Candida albicans PEX14 Peroxisomal membrane protein PEX14 [A0A1D8PSW1]

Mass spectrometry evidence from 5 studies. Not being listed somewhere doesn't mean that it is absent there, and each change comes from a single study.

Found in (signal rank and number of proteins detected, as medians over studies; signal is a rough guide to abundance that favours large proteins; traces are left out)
- cultured cells | rank 1500 of 3600 (3 studies, 800 to 1600)
- bone marrow-derived macrophages (Mus musculus with Candida albicans) | rank 5000 of 9300 (1 study)

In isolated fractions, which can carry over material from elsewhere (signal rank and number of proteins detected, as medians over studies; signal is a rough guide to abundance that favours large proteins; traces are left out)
- cultured cells, mitochondria | rank 320 of 2000 (1 study)